## Newly formed somites versus anterior presomitic mesoderm in entrained E10.5 mouse tails, timepoint 1

E10.5 mouse embryo tails were kept on a microfluidic chip and synchronized with repeated pulses of the Notch-blocking gamma-secretase inhibitor DAPT. They were then cut into the anterior presomitic mesoderm (PSM), where the segmentation clock slows and boundaries are specified, and the most recently formed somites. This comparison takes both regions at the first of four timepoints across one clock cycle.

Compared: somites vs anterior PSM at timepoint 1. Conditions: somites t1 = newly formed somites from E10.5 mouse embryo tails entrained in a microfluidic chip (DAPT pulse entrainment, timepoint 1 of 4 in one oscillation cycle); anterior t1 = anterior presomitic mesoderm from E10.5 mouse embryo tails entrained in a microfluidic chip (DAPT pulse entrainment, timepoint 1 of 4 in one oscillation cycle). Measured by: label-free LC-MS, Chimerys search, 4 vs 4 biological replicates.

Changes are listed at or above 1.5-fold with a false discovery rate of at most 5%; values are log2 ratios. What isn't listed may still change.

Of 7622 proteins tested, 18 were higher and 19 lower in “somites t1” than in “anterior t1”.

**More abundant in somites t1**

| symbol | name | log2 ratio |
| --- | --- | --- |
| Ssc5d | Soluble scavenger receptor cysteine-rich domain-containing protein SSC5D | +3.2 |
| Epha7 | Ephrin type-A receptor 7 | +2.6 |
| Ebf2 | Transcription factor COE2 | +2.3 |
| Twist1 | Twist-related protein 1 | +2.2 |
| Nr2f2 | COUP transcription factor 2 | +1.8 |
| Colec12 | Collectin-12 | +1.6 |
| Tppp3 | Tubulin polymerization-promoting protein family member 3 | +1.6 |
| Fgd3 | FYVE, RhoGEF and PH domain-containing protein 3 | +1.4 |
| Pcolce | Procollagen C-endopeptidase enhancer 1 | +1.3 |
| Plpp3 | Phospholipid phosphatase 3 | +1.3 |
| Plch1 | Phosphoinositide phospholipase C | +1.2 |
| Fbn2 | Fibrillin-2 | +1.1 |
| Nrp1 | Neuropilin-1 | +1.1 |
| Stxbp6 | Putative uncharacterized protein | +1.0 |
| Meis1 | Homeobox protein Meis1 | +0.9 |
| Mrc2 | C-type mannose receptor 2 | +0.9 |
| Col5a1 | Collagen, type V, alpha 1 | +0.9 |
| Plod2 | Procollagen-lysine,2-oxoglutarate 5-dioxygenase 2 | +0.6 |

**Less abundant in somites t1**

| symbol | description | log2 ratio |
| --- | --- | --- |
| Wnt3a | Protein Wnt-3a | -3.0 |
| Dll3 | Delta-like protein 3 | -2.5 |
| Sh3gl2 | Endophilin-A1 | -2.4 |
| Spry4 | Protein sprouty homolog 4 | -1.8 |
| Il17rd | Interleukin-17 receptor D | -1.7 |
| Wnt5a | Protein Wnt-5a | -1.2 |
| Slit3 | Slit homolog 3 (Drosophila) | -1.2 |
| Lef1 | Lef1 protein | -1.0 |
| Mgst1 | Microsomal glutathione S-transferase 1 | -1.0 |
| Greb1 | Protein GREB1 | -0.9 |
| Cachd1 | VWFA and cache domain-containing protein 1 | -0.9 |
| Irs1 | Insulin receptor substrate 1 | -0.9 |
| Fat1 | FAT atypical cadherin 1 | -0.8 |
| Limch1 | LIM and calponin homology domains-containing protein 1 | -0.8 |
| Notch1 | Neurogenic locus notch homolog protein 1 | -0.8 |
| AW551984 | Expressed sequence AW551984 | -0.7 |
| Gja1 | Gap junction alpha-1 protein | -0.7 |
| Rftn1 | Raftlin | -0.7 |
| Alpl | Alkaline phosphatase | -0.7 |

Proteins of the unsegmented mesoderm are lower in somites, among them Wnt3a, Dll3, Notch1, Lef1 and the FGF feedback inhibitor Spry4, in line with the Wnt, Notch and FGF gradients along the PSM. Somites instead carry more Twist1, Ebf2, Meis1, Nr2f2 and Epha7, along with collagen-processing proteins such as Pcolce, Plod2 and Col5a1, consistent with early somite maturation and extracellular matrix deposition. The boundary between the two regions was set by hand dissection, so some overlap between them is possible.